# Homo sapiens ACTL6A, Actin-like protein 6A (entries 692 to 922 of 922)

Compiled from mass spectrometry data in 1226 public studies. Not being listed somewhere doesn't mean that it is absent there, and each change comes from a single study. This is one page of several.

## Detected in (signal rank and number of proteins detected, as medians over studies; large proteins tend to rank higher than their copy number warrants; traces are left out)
* myoblasts (Homo sapiens with Zika virus) — #2100 of 3300 (1 study)
* myoblasts — #2100 of 3400 (1 study)
* kidney tubulointerstitium — #3100 of 6800 (1 study)
* CHME3 cells — #2300 of 3800 (1 study)
* bone marrow stromal stem cells — #2300 of 3700 (1 study)
* right atrium — #2800 of 5300 (1 study)
* skeletal muscle myotubes — #2200 of 3400 (2 studies, 2100 to 2400)
* heart — #2500 of 4200 (3 studies, 1400 to 2500)
* sperm — #2700 of 5000 (4 studies, 1800 to 3600)
* epidermis of skin equivalent — #2400 of 3700 (1 study)
* left atrium — #2900 of 5300 (1 study)
* mammary xenograft tumor (Homo sapiens with Mus musculus) — #3600 of 8100 (1 study)
* jejunal enterocytes — #3200 of 6200 (1 study)
* soleus muscle — #2700 of 4700 (2 studies, 1900 to 3500)
* primary hepatocytes — #3000 of 5400 (2 studies, 3000 to 3100)
* myocardium — #3200 of 6000 (1 study)
* aortic valve — #2600 of 3800 (1 study)
* liver — #3000 of 4900 (12 studies, middle half 2700 to 3200)
* bile duct — #3100 of 4600 (1 study)
* pancreatic stroma — #3300 of 5300 (1 study)
* vertebra bone marrow — #3400 of 5400 (1 study)
* kidney tubules — #3300 of 5000 (1 study)
* interventricular septum — #3800 of 5400 (1 study)
* prefrontal cortex — #5700 of 8500 (1 study)

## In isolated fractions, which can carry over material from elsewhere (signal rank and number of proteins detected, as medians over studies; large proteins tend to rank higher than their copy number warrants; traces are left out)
* HEK293 cells, chromatin — #210 of 4500 (1 study)
* REH cells, nucleus — #120 of 1400 (1 study)
* BEAS-2B cells, nucleus — #220 of 3600 (1 study)
* HEK293F cells, nucleus — #290 of 5100 (1 study)
* MHCCLM3 cells, extracellular vesicles — #160 of 1500 (1 study)
* U2OS cells, nucleus — #240 of 3100 (1 study)
* HEK293 cells, polysome fractions 9-10 — #230 of 2900 (1 study)
* AGS cells, extracellular vesicles — #180 of 1400 (1 study)
* KBM-7 cells, chromatin — #300 of 3200 (1 study)
* LS1034 cells, culture medium — #400 of 5700 (1 study)
* HEK293 cells, nucleoplasm — #340 of 4000 (1 study)
* U2OS cells, chromatin — #340 of 3600 (2 studies, 210 to 460)
* MIA PaCa-2 cells, soluble fraction — #260 of 2000 (1 study)
* Huh7 cells, nucleus — #400 of 4200 (1 study)
* iPSC-derived cardiac fibroblast matrix, decellularized extracellular matrix — #480 of 5700 (1 study)
* HAP1 cells, nucleus — #340 of 2400 (1 study)
* MHCC97L cells, extracellular vesicles — #270 of 1500 (1 study)
* glioblastoma cells, mitochondria-associated membranes — #620 of 7500 (1 study)
* foreskin fibroblasts, nucleus — #480 of 4500 (1 study)
* NCI-H2081 cells, culture medium — #270 of 1400 (1 study)
* THP-1 cells, culture medium — #340 of 2000 (1 study)
* HEK293 cells, Sarkosyl-soluble fraction — #450 of 3300 (1 study)
* HL-60 cells, nucleus — #320 of 1600 (2 studies, 300 to 330)
* SW480 cells, culture medium — #570 of 5100 (1 study)
* SH-SY5Y cells, extracellular neuromelanin-like granules — #350 of 1900 (1 study)
* Jurkat cells, nucleus — #350 of 1900 (1 study)
* MDA-MB-231 cells, culture medium — #460 of 3000 (1 study)
* SU-DHL-5 cells, chromatin — #510 of 3400 (1 study)
* MCF7 cells, extracellular vesicles — #470 of 2600 (1 study)
* 1411H cells, culture medium — #290 of 990 (1 study)
* naive pluripotent stem cells, chromatin — #700 of 5600 (1 study)
* vascular smooth muscle cells, extracellular vesicles — #610 of 3900 (1 study)
* keratinocytes, integrin adhesion complexes — #380 of 1500 (1 study)
* AGS cells, extracellular vesicles (Homo sapiens with Helicobacter pylori) — #420 of 1600 (1 study)
* pancreatic cancer cell lines, culture medium — #680 of 4100 (1 study)
* colorectal cancer cell lines, culture medium — #710 of 4100 (1 study)
* MIHA cells, extracellular vesicles — #480 of 1800 (1 study)
* HCC4018 cells, culture medium — #430 of 1500 (1 study)
* fibroblasts, culture medium — #490 of 1700 (1 study)
* HD-MB03 cells, nucleus — #560 of 2200 (1 study)
* BLaER1 cells, chromatin — #840 of 4800 (1 study)
* glioblastoma cells, culture medium — #590 of 2300 (1 study)
* cancer-associated fibroblasts, culture medium — #800 of 4100 (1 study)
* MDA-MB-231 cells, nucleus — #850 of 4600 (1 study)
* HEK293 cells, polysome fractions 11-20 — #600 of 2300 (1 study)
* Expi293F cells, extracellular vesicles — #680 of 2900 (1 study)
* Jurkat cells, extracellular vesicles — #710 of 3100 (2 studies, 260 to 1100)
* HCT116 cells, nucleus — #710 of 3100 (4 studies, 250 to 1100)
* fibroblasts, nucleus — #1100 of 6600 (1 study)
* lung cancer cell lines, culture medium — #840 of 4100 (1 study)
* fibroblasts, nucleus (Homo sapiens with Murine respirovirus) — #1100 of 6600 (1 study)
* HCT116 cells, culture medium — #660 of 2500 (1 study)
* PANC-1 cells, culture medium — #720 of 2800 (1 study)
* pancreatic ductal adenocarcinoma cells, secretome — #760 of 3100 (1 study)
* MDS-L cells, nucleus — #680 of 2400 (1 study)
* Huh7 cells, cytoplasm — #1100 of 5700 (1 study)
* MIA PaCa-2 cells, culture medium — #770 of 2600 (1 study)
* LNCaP cells, extracellular vesicles — #960 of 3800 (1 study)
* IMR-90 cells, soluble fraction — #1300 of 7100 (1 study)
* 16HBE14o- cells, microvesicles — #970 of 3800 (1 study)
* rhabdomyosarcoma cells, membranes — #1000 of 4500 (1 study)
* K562 cells, NP-40-soluble fraction — #1200 of 5400 (1 study)
* HBEC34-KT cells, culture medium — #1100 of 5000 (1 study)
* RPMI 8226 cells, cell surface — #950 of 3400 (1 study)
* MDA-MB-231 cells, cytosol — #1200 of 4200 (1 study)
* HEK293F cells, cytoplasm — #1400 of 5700 (1 study)
* neuroblastoma xenograft, plasma membrane — #1200 of 4400 (1 study)
* HEK293T cells, microsomes — #1500 of 6400 (1 study)
* engineered vascular tissue, ECM-enriched extract (guanidine) — #1700 of 7800 (1 study)
* HEK293 cells, soluble fraction — #1300 of 4200 (1 study)
* NGP cells, plasma membrane — #1500 of 5500 (1 study)
* RPE1 cells, chromatin — #1300 of 4600 (1 study)
* fibroblasts, cytosol (Homo sapiens with Murine respirovirus) — #1700 of 5900 (1 study)
* fibroblasts, cytosol — #1800 of 6100 (1 study)
* engineered vascular tissue, soluble extract — #2200 of 8100 (1 study)
* IMR-90 cells, insoluble fraction — #2100 of 7300 (1 study)

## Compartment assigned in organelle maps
* nucleus — U2OS cells, liver, HEK293 cells, SGBS adipocytes, SGBS preadipocytes, THP-1 cells, iNeurons

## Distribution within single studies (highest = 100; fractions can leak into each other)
* bone cancer cell lines 100, esophagus cancer cell lines 62, endometrium cancer cell lines 61, haematopoietic and lymphoid cancer cell lines 57, down to pleura cancer cell lines 31
* Kupffer cells 100, liver sinusoidal endothelial cells 53, hepatic stellate cells 42, hepatocytes 30
* RPMI-7951 cells 100, A375 cells 96, SK-MEL-1 cells 84, SH-4 cells 63, down to SK-MEL-3 cells 49
* KYSE-270 cells 100, COR-L24 cells 94, SU.86.86 cells 62, TT cells 49
* induced pluripotent stem cells 100, iPSC-derived endothelial cells 33, HUVEC 33
* Jurkat cells 100, CAL-33 cells 77, SK-N-AS cells 60, HEK293T cells 47
* Hep3B cells 100, Huh7 cells 75, PH5CH hepatocytes 64, HuH-6 cells 52, down to PLC/PRF/5 cells 14
* A431 cells 100, K562 cells 93, NCI-H1975 cells 87, Jurkat cells 79, down to NCI-H2030 cells 43
* H929 cells extracellular vesicles 100, MM.1S cells extracellular vesicles 66, U266 cells extracellular vesicles 12
* HPAC cells 100, Panc 10.05 cells 85, PANC-1 cells 71, SW1990 cells 65, down to MIA PaCa-2 cells 45
* Hep3B cells 100, Huh7 cells 75, PH5CH cells 64, PH5CH-LTm cells 59, down to PLC/PRF/5 cells 14
* fractions of neural stem cells: nucleus 100, whole 30, cytosol 18
* NOMO-1 cells 100, MOLM-16 cells 61, K562 cells 45
* fractions of MDA-MB-231 cells: small extracellular vesicles 100, large extracellular vesicles 21, blebbisomes 19, motile vesicles 16

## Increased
* paraquat (100 µM, 24 h) vs untreated [primary human brain microvascular endothelial cells]: 2.3× (n=3)
* BT-549 triple-negative breast cancer cells vs non-tumorigenic MCF-10A cells [human BT-549 breast cancer cells vs human MCF-10A breast epithelial cells]: 1.6× (n=9)
* embryoid bodies vs iPSCs [embryoid bodies differentiated from human hi12 iPSCs vs human hi12 induced pluripotent stem cells]: 1.4× (n=3)
* HNF4A DNA-binding domain deletion vs wild type, at day 9 [hepatic progenitor cells (day 9 of differentiation) derived from human embryonic stem cells]: 1.8× (n=4)
* ATG12 knockout vs wild type [day-12 induced neurons derived from human H9 embryonic stem cells]: 1.5× (n=3)
* day 40 neurons vs undifferentiated iPSCs [human iPSC-derived NGN2-induced glial-free excitatory neurons (igNeurons) differentiated from iPSCs]: 1.9× (n=3)
* iPSC 201B7 vs parental dermal fibroblasts [human induced pluripotent stem cells 201B7 vs human dermal fibroblasts HDF1388 in culture]: 2.7× (n=3)
* aneurysm tissue without thrombus vs control aorta [infrarenal abdominal aorta tissue from human adults]: 4.9× (n=5)
* hepatocellular carcinoma tumor vs adjacent non-tumor tissue [liver tissue from patients with hepatocellular carcinoma]: 2.4× (n=124)
* lymphocyte-rich hepatocellular carcinoma vs adjacent normal tissue [formalin-fixed paraffin-embedded liver tissue from patients with hepatocellular carcinoma]: 2.9× (n=13)
* severe alcohol-related hepatitis vs healthy liver [RIPA-soluble protein fraction of human liver tissue]: 1.6× (n=11)
* idiopathic pulmonary fibrosis vs control [lung tissue biopsies from adult patients]: 1.5× (n=11)
* large cell neuroendocrine carcinoma vs adenocarcinoma [early-stage non-small cell lung cancer tumours]: 1.7× (n=10)
* squamous cell carcinoma vs adenocarcinoma [primary non-small cell lung tumours from patients]: 1.7× (n=24)
* MDA-MB-231 triple-negative breast cancer cells vs non-tumorigenic MCF-10A cells [human MDA-MB-231 breast cancer cells vs human MCF-10A breast epithelial cells]: 1.6× (n=9)
* 100 nM crenolanib vs DMSO control [extracellular vesicles secreted by human MOLM-14 acute myeloid leukemia cells]: 1.3× (n=3)
* 10 nM crenolanib plus 50 nM HPI-1 vs DMSO control [extracellular vesicles secreted by human MOLM-14 acute myeloid leukemia cells]: 1.3× (n=3)
* day 21 neural stem cells vs day 0 iPSCs [3D neural stem cell spheroids derived from human SBAD2 iPSCs by neural induction vs human SBAD2 induced pluripotent stem cells]: 1.6× (n=5)
* acinar cell carcinoma vs normal [formalin-fixed paraffin-embedded pancreas tissue from people]: 2.6× (n=9)
* pancreatoblastoma vs normal [formalin-fixed paraffin-embedded pancreas tissue from people]: 4.5× (n=9)
* pancreatic ductal adenocarcinoma vs normal [formalin-fixed paraffin-embedded pancreas tissue from people]: 2.1× (n=9)
* early-onset Alzheimer's disease vs age-matched cognitively unimpaired younger controls [post-mortem middle temporal lobe grey matter from human donors]: 1.6× (n=11)

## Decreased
* EBV infection (4 days) vs uninfected [primary B cells isolated from human peripheral blood and cultured]: 1.3× (n=3)
* EBV infection (7 days) vs uninfected [primary B cells isolated from human peripheral blood and cultured]: 1.4× (n=3)
* EBV infection (14 days) vs uninfected [primary B cells isolated from human peripheral blood and cultured]: 1.4× (n=3)
* EBV infection (28 days) vs uninfected [primary B cells isolated from human peripheral blood and cultured]: 1.4× (n=3)
* TWS119 (7 µmol/L) vs DMSO [chronically stimulated human primary CD8+ T cells expanded in culture]: 1.8× (n=3)
* cortical organoids (IDMA medium) vs undifferentiated iPSCs [10-week cortical organoids differentiated from human induced pluripotent stem cells vs human induced pluripotent stem cells (UCLiOO017-A-1 line)]: 3× (n=3)
* 90 days of differentiation vs undifferentiated stem cells [human neocortex-derived neuroepithelial stem cell cultures]: 1.7× (n=3)
* 120 days of differentiation vs undifferentiated stem cells [human neocortex-derived neuroepithelial stem cell cultures]: 1.6× (n=2)
* 3D bioreactor vs 2D plate culture, exomeres [conditioned medium of human DiFi colorectal cancer cells]: 9.9× (n=3)
* 3D bioreactor vs 2D plate culture, supermeres [conditioned medium of human DiFi colorectal cancer cells]: quantified only in Supermere 2D (n=3)
* LYSET knockout vs wild type [lysosomes purified from human HEK293T cells]: 2× (n=3)
* day 12 of hepatogenic differentiation vs day 0 undifferentiated [human induced pluripotent stem cells undergoing hepatogenic differentiation]: 2.2× (n=4)
* day 12 of HC3X differentiation vs day 0 undifferentiated [human induced pluripotent stem cells undergoing hepatogenic differentiation]: 3× (n=4)
* day 20 of HC3X differentiation vs day 0 undifferentiated [human induced pluripotent stem cells undergoing hepatogenic differentiation]: 3.2× (n=4)
* ionizing radiation-induced senescence vs proliferating cells [human hTERT RPE-1 retinal pigment epithelial cells]: 2.2× (n=4)
* day 7 vs day 0 of differentiation [human imBMEP-A immortalized bone marrow erythroid progenitor cells]: 2.4× (n=8)
* Ngn2-induced neurons (18 days) vs hiPSCs [human hiPSC-derived Ngn2-induced neurons vs human hiPSCs]: 2.5× (n=2)
* day 7 of neuronal induction vs undifferentiated iPSCs [human iPSC-derived cells carrying doxycycline-inducible NGN2, cultured feeder-free]: 1.5× (n=3)
* day 14 of neuronal induction vs undifferentiated iPSCs [human iPSC-derived cells carrying doxycycline-inducible NGN2, cultured feeder-free]: 2× (n=3)
* day 60 vs day 5 of maturation, wild type [human iPSC-derived cardiomyocytes]: 2.1× (n=3)
* day 60 vs day 5 of maturation, cTnC D65A mutant [human iPSC-derived cardiomyocytes]: 2.6× (n=3)
* iPSC-derived endothelial cells (day 21) vs undifferentiated iPSCs [human iPSC-derived endothelial cells vs human induced pluripotent stem cells]: 2.8× (n=3)
* day 10 of neuronal differentiation vs undifferentiated iPSCs [human KOLF2.1J iPSCs differentiated into neurons in culture]: 1.6× (n=5)
* day 14 of neuronal differentiation vs undifferentiated iPSCs [human KOLF2.1J iPSCs differentiated into neurons in culture]: 2.2× (n=5)
* day 21 of neuronal differentiation vs undifferentiated iPSCs [human KOLF2.1J iPSCs differentiated into neurons in culture]: 2.8× (n=5)
* day 28 of neuronal differentiation vs undifferentiated iPSCs [human KOLF2.1J iPSCs differentiated into neurons in culture]: 3.7× (n=5)
* day 4 of differentiation vs day 0 iPSCs [human Ff-I01 iPSCs differentiated into hepatocyte-like cells in 2D culture]: 1.6× (n=2)
* day 11 of differentiation vs day 0 iPSCs [human Ff-I01 iPSCs differentiated into hepatocyte-like cells in 2D culture]: 1.5× (n=3)
* day 13 of differentiation vs day 0 iPSCs [human Ff-I01 iPSCs differentiated into hepatocyte-like cells in 2D culture]: 1.9× (n=3)
* day 17 of differentiation vs day 0 iPSCs [human Ff-I01 iPSCs differentiated into hepatocyte-like cells in 2D culture]: 2.7× (n=2)
* day 21 of differentiation vs day 0 iPSCs [human Ff-I01 iPSCs differentiated into hepatocyte-like cells in 2D culture]: 3.5× (n=3)
* apical-out suspension culture vs Matrigel culture, both in differentiation medium for 6 days [human jejunal enteroids derived from adult stem cells]: 1.9× (n=4)
* ATP6V1E1 knockdown vs non-targeting control [lysosomes isolated by Lyso-IP from human K562 CRISPRi cells (total lysosomal extract)]: 1.4× (n=3)
* differentiation day 2 (48 h) vs proliferating myoblasts (day -1) [immortalized human KM155C25 skeletal muscle satellite cells]: 1.3× (n=3)
* differentiation day 3 (72 h) vs proliferating myoblasts (day -1) [immortalized human KM155C25 skeletal muscle satellite cells]: 1.6× (n=3)
* differentiation day 4 (96 h) vs proliferating myoblasts (day -1) [immortalized human KM155C25 skeletal muscle satellite cells]: 1.7× (n=3)
* 10 nM R1881 vs ethanol vehicle [human LNCaP cells grown in charcoal-stripped serum medium]: 1.6× (n=3)
* M1 macrophages vs monocytes [monocyte-derived myeloid cells from healthy human blood donors vs monocytes from healthy human blood donors]: 1.9× (n=3)
* M2 macrophages vs monocytes [monocyte-derived myeloid cells from healthy human blood donors vs monocytes from healthy human blood donors]: 2.2× (n=3)
* STARD7 shRNA knockdown vs control shRNA [human MCF7 breast cancer cells]: 1.7× (n=3)
* palbociclib (7 days) vs DMSO, in serum-containing medium [human MDA-MB-231 breast cancer cells]: 2.4× (n=2)
* palbociclib (7 days) vs DMSO, serum-free medium for the last 24 h [human MDA-MB-231 breast cancer cells]: 2.2× (n=3)
* palbociclib (7 days) vs DMSO [serum-free culture medium of human MDA-MB-231 breast cancer cells]: 1.8× (n=3)
* radioresistant vs parental (radiosensitive) [human MDA-MB-231 triple-negative breast cancer cells]: 1.5× (n=3)
* formalin-fixed paraffin-embedded vs fresh frozen preservation [WHO grade I meningioma tumour tissue from patients]: 2× (n=8)
* LPS (100 ng/ml, 4 h) vs unstimulated [CD14+ monocytes purified from human peripheral blood and cultured 4 h in RPMI with 5% FCS]: 1.7× (n=5)
* day 10 vs day 1 of differentiation, without IGF1 [primary human myotubes differentiated in culture from skeletal muscle myoblasts in serum-free medium]: 1.9× (n=4)
* day 10 vs day 1 of differentiation, with IGF1 [primary human myotubes differentiated in culture from skeletal muscle myoblasts in serum-free medium]: 1.8× (n=4)
* day 59 duct-like organoids vs day 13 pancreatic progenitors [pancreatic cells differentiated in vitro from human embryonic stem cell line HUES8]: 1.4× (n=3)
* day 8 vs day 0 of neuronal induction, 2D culture [human ReNcell neural stem cells differentiated into neurons]: 1.4× (n=2)
* day 18 vs day 0 of neuronal induction, 2D culture [human ReNcell neural stem cells differentiated into neurons]: 1.6× (n=2)
* day 18 vs day 0 of neuronal induction, 3D culture [human ReNcell neural stem cells differentiated into neurons]: 1.4× (n=2)
* palbociclib 6 days vs 2 days [human RPE1 cells arrested in G1 with palbociclib]: 1.4× (n=3)
* palbociclib alone (enlarged) vs palbociclib plus Torin1 for 6 days [human RPE1 cells arrested in G1 with palbociclib]: 1.3× (n=3)
* day 90 vs day 60 [intact dorsal forebrain-enriched telencephalic organoids grown from human H9 embryonic stem cells]: 1.4× (n=3)
* Semliki Forest virus infection vs mock [human THP-1 cells]: 1.6× (n=4)
* PMA-differentiated M0 macrophages vs undifferentiated THP-1 monocytes [PMA-differentiated human THP-1 macrophages vs human THP-1 cells]: 1.7× (n=3)
* U266 EVs vs MM.1s EVs [extracellular vesicles from human U266 multiple myeloma cells vs extracellular vesicles from human MM.1s multiple myeloma cells]: 4.8× (n=3)
* aging vs control [human WI-38 fibroblast cells]: 2.3×

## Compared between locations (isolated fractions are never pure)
* embryonal carcinoma cells vs foreskin fibroblasts [Homo sapiens]: 1.6× higher (n=3)
* primary adipocytes vs stromal vascular fraction [Homo sapiens]: 2.9× lower (n=7)
* immune-enriched vs tumor-enriched cellular neighborhood [archival FFPE triple-negative breast cancer tissue, laser-microdissected cellular neighborhoods]: 1.8× lower (n=4)
* nucleus vs cytosol, resting cells [Homo sapiens CD4+ T cells]: 2.6× higher (n=3)
* nucleus vs cytoplasm in mock-infected cells [Homo sapiens cultured cells]: 11× higher (n=4)
* exomeres vs extracellular vesicle pellet, 3D culture [conditioned medium of human DiFi colorectal cancer cells]: 9.3× lower (n=3)
* supermeres vs extracellular vesicle pellet, 3D culture [conditioned medium of human DiFi colorectal cancer cells]: quantified only in EV pellet 3D (n=3)
* embryonic stem cells vs foreskin fibroblasts [Homo sapiens]: 2× higher (n=3)
* foreskin fibroblasts vs H9 embryonic stem cells [Homo sapiens]: 1.3× lower (n=3)
* nuclear vs cytoplasmic fraction, mock-infected [Homo sapiens foreskin fibroblasts]: 13× higher (n=3)
* HCT116 vs HCT15 cells, both with BSA vehicle [Homo sapiens]: 1.8× lower (n=6)
* nuclear fraction vs cytoplasmic fraction [Homo sapiens HEK293F cells]: 7.2× higher (n=4)
* HUVECs vs iPSCs [Homo sapiens]: 3× lower (n=3)
* neurites vs somata, wild-type ZNF804A [Homo sapiens iPSC-derived cortical neurons]: 2× lower (n=5)
* CD44-negative GLAST-negative oligodendrocyte-like cells vs CD44-positive GLAST-positive astrocyte-like cells [sorted cells of the IDH1-mutant astrocytoma-derived line LGG275 after growth factor withdrawal]: 1.7× higher (n=3)
* low-density vs normal-density neutrophils, both after surgery [Homo sapiens]: 3× higher (n=4)
* MoVes vs small EVs [extracellular vesicles from human MDA-MB-231 breast cancer cells]: 6× lower (n=3)
* nucleus vs whole cell input [human neural stem cells]: 3.3× higher (n=4)
* nucleus vs cytosol [human neural stem cells]: 5.4× higher (n=4)
* hSYN1::dTomato+ neurons vs SOX2::EGFP+ progenitors at day 40 [Homo sapiens]: 1.5× lower (n=3)
* hSYN1::dTomato+ neurons vs SOX2::EGFP+ progenitors at day 60 [Homo sapiens]: 1.4× lower (n=3)
* hSYN1::dTomato+ neurons vs SOX2::EGFP+ progenitors at day 90 [Homo sapiens]: 1.3× lower (n=3)
* hSYN1::dTomato+ neurons vs SOX2::EGFP+ progenitors at day 120 [Homo sapiens]: 1.3× lower (n=3)
* PC3 vs 22RV1 cells, both vehicle controls in full medium [Homo sapiens]: 1.7× higher (n=2)
* SCC-25 cells vs HSC-6 cells [Homo sapiens]: 1.5× lower (n=3)
* subacromial bursa vs supraspinatus tendon [Homo sapiens]: 1.3× lower (n=7)
* fibroblast-like synoviocytes vs mesenchymal stromal cells [Homo sapiens]: 1.6× lower (n=5)
* whole adipose tissue vs stromal vascular fraction [Homo sapiens]: 1.7× lower (n=7)

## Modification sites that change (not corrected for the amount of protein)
* K60 acetylation (O96019): KANSL2 knockout vs wild type [human JJN3 multiple myeloma cells]: 1.3× higher (n=4)
* S233 phosphorylation (O96019): 10% serum (10 min) vs untreated [human DLD-1 cells]: 1.6× lower (n=4)
* S233 phosphorylation (O96019): MRTX1257 (72 h) vs DMSO [human NCI-H358 lung cancer cells]: 1.4× lower (n=4)
* S233 phosphorylation (O96019): 8 days vs 0 min of differentiation [human pluripotent stem cells differentiating into cerebral organoids]: 1.4× higher (n=4)
* S233 phosphorylation (O96019): MRTX1257 (72 h) vs DMSO [human SW837 colorectal cancer cells]: 1.5× lower (n=4)
* S86 phosphorylation (O96019): 10% serum (10 min) vs untreated [human cardiac myocytes (HCM) in culture]: 3.5× lower (n=4)
* S86 phosphorylation (O96019): 10% serum (10 min) vs untreated [human ML-1 cells]: 1.9× lower (n=4)